Proteome of human embryonic stem cell-derived cardiomyocyte aggregates (sham-irradiated control) (rows 1–494 of 3953)

Human embryonic stem cells of the H9 line were differentiated into cardiomyocytes by modulating WNT signalling, then enriched by lactate selection. They were grown as self-organising 3D aggregates for about 60 days. The aggregates also contain other cardiac cell types. These sham-irradiated control cultures were cut out, moved to new plates, mock-exposed and collected one day later as whole-cell lysates.

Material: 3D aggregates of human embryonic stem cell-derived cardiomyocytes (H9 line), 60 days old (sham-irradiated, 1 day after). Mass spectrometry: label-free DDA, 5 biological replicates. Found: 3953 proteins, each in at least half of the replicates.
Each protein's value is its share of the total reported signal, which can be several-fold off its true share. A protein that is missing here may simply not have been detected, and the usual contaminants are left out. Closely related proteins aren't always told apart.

| gene | abundance (%) |
| --- | --- |
| GAPDH | 2.8 |
| TTN | 2 |
| ENO1 | 1.8 |
| PKM | 1.7 |
| PGK1 | 1.2 |
| LDHA | 1.2 |
| ALDOA | 1.1 |
| MYH7 | 1.1 |
| TPI1 | 0.83 |
| FLNC | 0.82 |
| ATP5F1B | 0.81 |
| MYH6 | 0.78 |
| LDHB | 0.78 |
| HSPD1 | 0.68 |
| ATP5F1A | 0.66 |
| HSP90B1 | 0.61 |
| GPI | 0.58 |
| FLNA | 0.55 |
| AHNAK | 0.53 |
| MDH1 | 0.53 |
| PFKP | 0.52 |
| EEF2 | 0.51 |
| AK4 | 0.5 |
| KRT8 | 0.47 |
| MDH2 | 0.47 |
| CKM | 0.47 |
| SPTAN1 | 0.44 |
| DYNC1H1 | 0.44 |
| VIM | 0.44 |
| COL14A1 | 0.42 |
| HSPA1B | 0.42 |
| UBA1 | 0.42 |
| YWHAE | 0.41 |
| H2BC18 | 0.41 |
| HSPA8 | 0.4 |
| VCL | 0.4 |
| HSPA5 | 0.39 |
| ACO2 | 0.38 |
| HSP90AA1 | 0.38 |
| VCP | 0.37 |
| TLN1 | 0.37 |
| CALR | 0.37 |
| SPTBN1 | 0.35 |
| PDIA3 | 0.35 |
| ANXA5 | 0.34 |
| PRDX2 | 0.34 |
| SERPINH1 | 0.33 |
| CLTC | 0.33 |
| MYL7 | 0.32 |
| YWHAZ | 0.32 |
| MYH9 | 0.31 |
| HSPB1 | 0.31 |
| P4HB | 0.3 |
| MYH10 | 0.3 |
| IDH2 | 0.3 |
| PPP1R12A | 0.3 |
| DES | 0.29 |
| GSTP1 | 0.29 |
| H4C1 | 0.29 |
| PRDX6 | 0.29 |
| FABP3 | 0.29 |
| KRT18 | 0.28 |
| HNRNPK | 0.28 |
| PRDX1 | 0.27 |
| HNRNPU | 0.27 |
| HSP90AB1 | 0.26 |
| TUBB | 0.26 |
| PPIA | 0.26 |
| MYL4 | 0.24 |
| MYBPC3 | 0.24 |
| PGM1 | 0.24 |
| LMNA | 0.24 |
| TNNT2 | 0.24 |
| ATP2A2 | 0.23 |
| HNRNPA1 | 0.23 |
| GSN | 0.23 |
| ENO3 | 0.22 |
| EZR | 0.22 |
| GOT1 | 0.22 |
| NCL | 0.22 |
| ALDOC | 0.21 |
| ANXA3 | 0.21 |
| PPIB | 0.21 |
| HNRNPA2B1 | 0.21 |
| TPM1 | 0.21 |
| CFL1 | 0.21 |
| HADHA | 0.21 |
| UGP2 | 0.2 |
| ARSA | 0.2 |
| HNRNPM | 0.2 |
| ACTA2 | 0.2 |
| DPYSL3 | 0.2 |
| EEF1G | 0.19 |
| PHGDH | 0.19 |
| PLS3 | 0.19 |
| PRKDC | 0.19 |
| NID1 | 0.18 |
| IGF2BP1 | 0.18 |
| ACTN2 | 0.18 |
| ACTN4 | 0.18 |
| FLNB | 0.18 |
| CKAP4 | 0.17 |
| LDB3 | 0.17 |
| CRYAB | 0.17 |
| SLC25A4 | 0.17 |
| PGAM1 | 0.17 |
| KIF5B | 0.17 |
| COL18A1 | 0.17 |
| GANAB | 0.16 |
| ACTN1 | 0.16 |
| NPM1 | 0.16 |
| CAND1 | 0.15 |
| CCT8 | 0.15 |
| NPEPPS | 0.15 |
| TUFM | 0.15 |
| SLC25A3 | 0.15 |
| CCT4 | 0.15 |
| XRCC5 | 0.15 |
| CS | 0.14 |
| CANX | 0.14 |
| ATP1A1 | 0.14 |
| PFKM | 0.14 |
| WDR1 | 0.14 |
| XRCC6 | 0.14 |
| PDIA4 | 0.14 |
| PEBP1 | 0.14 |
| UNC45B | 0.14 |
| MYL2 | 0.14 |
| AHCY | 0.14 |
| PRDX3 | 0.14 |
| HADHB | 0.13 |
| CCT2 | 0.13 |
| RPS3 | 0.13 |
| PSME2 | 0.13 |
| CCT3 | 0.13 |
| PDIA5 | 0.13 |
| TNNI1 | 0.13 |
| NNT | 0.13 |
| LRP1 | 0.13 |
| HSPA9 | 0.13 |
| TCP1 | 0.13 |
| YWHAQ | 0.12 |
| RAN | 0.12 |
| PFN1 | 0.12 |
| CLIC4 | 0.12 |
| C3 | 0.12 |
| CYCS | 0.12 |
| GOT2 | 0.12 |
| GDI2 | 0.12 |
| UQCRC2 | 0.12 |
| PLEC | 0.12 |
| AIFM1 | 0.12 |
| HMGB1 | 0.12 |
| IQGAP1 | 0.11 |
| AKAP12 | 0.11 |
| PGD | 0.11 |
| MAP4 | 0.11 |
| FH | 0.11 |
| PYGB | 0.11 |
| PDIA6 | 0.11 |
| TKT | 0.11 |
| STIP1 | 0.11 |
| PARK7 | 0.11 |
| RNH1 | 0.11 |
| CCT5 | 0.11 |
| RPL3 | 0.11 |
| MSN | 0.11 |
| PPP2R1A | 0.11 |
| HNRNPD | 0.11 |
| MATR3 | 0.1 |
| H2AC20 | 0.1 |
| SMYD1 | 0.1 |
| CCT7 | 0.1 |
| NUMA1 | 0.1 |
| DHX9 | 0.1 |
| AEBP1 | 0.1 |
| GDI1 | 0.1 |
| NES | 0.1 |
| CCT6A | 0.099 |
| ANP32A | 0.099 |
| LMNB1 | 0.099 |
| NACA | 0.099 |
| CRYAA | 0.099 |
| AARS1 | 0.098 |
| AKR1B1 | 0.097 |
| XPO1 | 0.097 |
| CYB5R3 | 0.097 |
| RPL21 | 0.096 |
| FSCN1 | 0.096 |
| SET | 0.095 |
| DSTN | 0.095 |
| RTN4 | 0.095 |
| HSPA4 | 0.095 |
| ATP5PO | 0.095 |
| MYOM1 | 0.094 |
| MYL3 | 0.094 |
| RPS3A | 0.094 |
| ACOX3 | 0.094 |
| YWHAG | 0.094 |
| EIF3A | 0.093 |
| KPNB1 | 0.091 |
| RACK1 | 0.091 |
| RAB18 | 0.091 |
| ATP5F1C | 0.091 |
| LRPPRC | 0.09 |
| TGM2 | 0.089 |
| GLB1 | 0.089 |
| COPG1 | 0.089 |
| PXDN | 0.089 |
| DLD | 0.088 |
| PKP2 | 0.088 |
| SMS | 0.088 |
| RPL7 | 0.088 |
| RPL4 | 0.088 |
| RPS18 | 0.087 |
| RPL6 | 0.087 |
| APEX1 | 0.087 |
| ADH5 | 0.087 |
| UQCRC1 | 0.087 |
| ENO2 | 0.086 |
| EPRS1 | 0.086 |
| SND1 | 0.086 |
| RPS4X | 0.085 |
| ANXA6 | 0.085 |
| EEF1A2 | 0.085 |
| SSB | 0.085 |
| RPLP0 | 0.084 |
| EIF5A | 0.084 |
| RPSA | 0.084 |
| CKB | 0.083 |
| ESD | 0.083 |
| PCBP1 | 0.083 |
| RPN1 | 0.083 |
| PREP | 0.082 |
| CLIC1 | 0.082 |
| KRT19 | 0.081 |
| COPA | 0.081 |
| NASP | 0.081 |
| FASN | 0.08 |
| ANK3 | 0.079 |
| PRPS1 | 0.079 |
| GSTM3 | 0.078 |
| HNRNPUL2 | 0.078 |
| ILF3 | 0.078 |
| MSH6 | 0.078 |
| RBP1 | 0.077 |
| RPS7 | 0.077 |
| IDH1 | 0.077 |
| H1-5 | 0.077 |
| PSME1 | 0.076 |
| RPL7A | 0.076 |
| DSP | 0.076 |
| PTBP1 | 0.076 |
| PHB1 | 0.075 |
| AKR1A1 | 0.075 |
| YARS1 | 0.075 |
| MB | 0.074 |
| PRPF8 | 0.074 |
| DDX1 | 0.073 |
| IARS2 | 0.073 |
| DPYSL2 | 0.073 |
| FMNL2 | 0.072 |
| NUP133 | 0.071 |
| IDH3A | 0.071 |
| CALM3 | 0.071 |
| PDLIM5 | 0.07 |
| LTA4H | 0.07 |
| PRPS2 | 0.07 |
| ACAA2 | 0.07 |
| CAPN1 | 0.07 |
| RPS2 | 0.069 |
| YWHAB | 0.069 |
| SFPQ | 0.069 |
| PHB2 | 0.069 |
| DCN | 0.069 |
| GSTO1 | 0.068 |
| HP1BP3 | 0.068 |
| CAP2 | 0.068 |
| PDPR | 0.068 |
| PSMD2 | 0.068 |
| NCAM1 | 0.068 |
| AK2 | 0.067 |
| ALDH7A1 | 0.067 |
| BCAM | 0.067 |
| CSRP3 | 0.067 |
| TAGLN | 0.067 |
| SEPTIN2 | 0.067 |
| RNPEP | 0.067 |
| ERP44 | 0.067 |
| ETFA | 0.066 |
| EHD4 | 0.066 |
| PTMA | 0.066 |
| PA2G4 | 0.066 |
| AK1 | 0.066 |
| PSMA1 | 0.066 |
| RPS8 | 0.066 |
| ARHGDIA | 0.066 |
| MYO1C | 0.066 |
| ANXA2 | 0.065 |
| NAMPT | 0.065 |
| ANXA1 | 0.064 |
| PDCD6IP | 0.064 |
| SEPTIN7 | 0.064 |
| PRDX5 | 0.064 |
| GLUD1 | 0.064 |
| HK1 | 0.064 |
| CKMT2 | 0.063 |
| OBSCN | 0.063 |
| IPO5 | 0.063 |
| RPS9 | 0.063 |
| ALDH1A2 | 0.063 |
| HMGB2 | 0.063 |
| ALDH9A1 | 0.062 |
| CSE1L | 0.062 |
| HADH | 0.062 |
| ATIC | 0.062 |
| COL1A1 | 0.062 |
| PSMA3 | 0.061 |
| BUB3 | 0.061 |
| ARPC2 | 0.061 |
| GSR | 0.061 |
| SDHA | 0.061 |
| HSD17B10 | 0.061 |
| NEBL | 0.061 |
| PDHB | 0.061 |
| MARCKS | 0.061 |
| TRIM28 | 0.061 |
| USP14 | 0.061 |
| RPL12 | 0.061 |
| CAPZB | 0.06 |
| RTCB | 0.06 |
| OLFML1 | 0.06 |
| ETFB | 0.06 |
| USP5 | 0.06 |
| PRKCSH | 0.06 |
| GLO1 | 0.059 |
| PYGL | 0.059 |
| CAPN2 | 0.059 |
| PSMA7 | 0.059 |
| IARS1 | 0.059 |
| PDHA1 | 0.059 |
| HDGF | 0.059 |
| TALDO1 | 0.059 |
| COX4I1 | 0.059 |
| HNRNPA3 | 0.059 |
| OXCT1 | 0.059 |
| HSPG2 | 0.059 |
| NIPSNAP2 | 0.058 |
| TOP2B | 0.058 |
| XIRP1 | 0.058 |
| RPS15A | 0.058 |
| MT-CO2 | 0.057 |
| GSTM2 | 0.057 |
| RPS5 | 0.056 |
| ECHS1 | 0.056 |
| MIF | 0.056 |
| BSG | 0.056 |
| PAICS | 0.056 |
| SMC1A | 0.056 |
| ACO1 | 0.056 |
| KTN1 | 0.055 |
| GRHPR | 0.055 |
| HDLBP | 0.055 |
| CAVIN1 | 0.055 |
| RPS19 | 0.055 |
| H1-0 | 0.055 |
| NONO | 0.054 |
| CALU | 0.054 |
| PARP1 | 0.054 |
| DDX3X | 0.054 |
| COPB1 | 0.054 |
| RPL23A | 0.053 |
| RPL5 | 0.053 |
| AGRN | 0.053 |
| DARS1 | 0.053 |
| ATP5PB | 0.053 |
| OGDH | 0.053 |
| VCAN | 0.053 |
| RAB7A | 0.053 |
| PCOLCE | 0.053 |
| EEF1D | 0.053 |
| COL3A1 | 0.053 |
| OLFML3 | 0.053 |
| ARF1 | 0.053 |
| CCS | 0.053 |
| DDB1 | 0.053 |
| COL6A3 | 0.052 |
| NDUFS1 | 0.052 |
| DLST | 0.052 |
| SLC25A5 | 0.052 |
| HNRNPL | 0.052 |
| SLC2A1 | 0.052 |
| CAMK1D | 0.052 |
| MYO18A | 0.052 |
| UCHL1 | 0.052 |
| ITGB1 | 0.051 |
| CTSD | 0.051 |
| SRSF3 | 0.051 |
| DDX17 | 0.051 |
| RARS1 | 0.051 |
| FN1 | 0.05 |
| RPL10A | 0.05 |
| CRYBB1 | 0.05 |
| MAP1B | 0.05 |
| RPN2 | 0.05 |
| CTNNB1 | 0.05 |
| NARS1 | 0.049 |
| SORBS2 | 0.049 |
| RPL18 | 0.049 |
| UBE2N | 0.049 |
| CAP1 | 0.049 |
| XRCC4 | 0.049 |
| SHMT2 | 0.048 |
| ACTR3 | 0.048 |
| TCERG1 | 0.048 |
| SNRNP200 | 0.048 |
| TXNRD1 | 0.048 |
| DLAT | 0.048 |
| PSMA6 | 0.048 |
| ACLY | 0.048 |
| AFG3L2 | 0.048 |
| ISYNA1 | 0.048 |
| ASPH | 0.047 |
| STMN1 | 0.047 |
| PSMD3 | 0.047 |
| SLC25A11 | 0.047 |
| PSMD1 | 0.047 |
| RO60 | 0.047 |
| SLC8A1 | 0.047 |
| IMMT | 0.046 |
| PRKAR1A | 0.046 |
| TUBA4A | 0.046 |
| RPS13 | 0.046 |
| NAP1L1 | 0.046 |
| PAFAH1B3 | 0.046 |
| FKBP10 | 0.046 |
| QPRT | 0.046 |
| HNRNPA0 | 0.046 |
| ECI1 | 0.046 |
| RPL27 | 0.045 |
| ATP1B1 | 0.045 |
| ACTR2 | 0.045 |
| CAPNS1 | 0.045 |
| IMPDH2 | 0.045 |
| SEPTIN9 | 0.045 |
| ACTL6A | 0.045 |
| SRSF1 | 0.045 |
| PRKAR2A | 0.045 |
| PTMS | 0.044 |
| PGAM2 | 0.044 |
| ILF2 | 0.044 |
| RDX | 0.044 |
| CPT2 | 0.044 |
| CNDP2 | 0.044 |
| RPS11 | 0.044 |
| RPL29 | 0.044 |
| ALDH4A1 | 0.043 |
| PSMD11 | 0.043 |
| VDAC2 | 0.043 |
| LMNB2 | 0.043 |
| ACAT1 | 0.043 |
| FHL1 | 0.043 |
| EIF4G1 | 0.043 |
| PSMB1 | 0.043 |
| PGM5 | 0.043 |
| MARS1 | 0.042 |
| CYC1 | 0.042 |
| SUCLA2 | 0.042 |
| FERMT2 | 0.042 |
| PSMC6 | 0.042 |
| EIF4A1 | 0.042 |
| RPL13 | 0.042 |
| SELENBP1 | 0.042 |
| RPL9 | 0.042 |
| CAMK2D | 0.042 |
| GATM | 0.042 |
| IGF2R | 0.041 |
| VPS35 | 0.041 |
| PSMC3 | 0.041 |
| ISOC1 | 0.041 |
| WARS1 | 0.041 |
| FKBP4 | 0.041 |
| FBLN1 | 0.041 |
| RPL8 | 0.041 |
| CTNNA1 | 0.041 |
| RPL10 | 0.041 |
| RPS25 | 0.041 |
| ACADVL | 0.041 |
| SFXN1 | 0.041 |
| NAXE | 0.041 |
| ALDH6A1 | 0.04 |
| RUVBL2 | 0.04 |
| VDAC1 | 0.04 |
| FKBP3 | 0.04 |

Glycolytic enzymes (GAPDH, ENO1, PKM, PGK1, LDHA, ALDOA, TPI1) rank alongside the sarcomeric proteins titin, MYH7 and MYH6 and the muscle creatine kinase CKM. This reflects a glycolytic cardiomyocyte culture. The ventricular myosin MYH7 and the atrial light chain MYL7 both appear near the top, and vimentin, collagen XIV and SERPINH1 point to non-myocyte, fibroblast-like cells within the aggregates. Values are each protein's share of the total measured protein signal, not absolute amounts.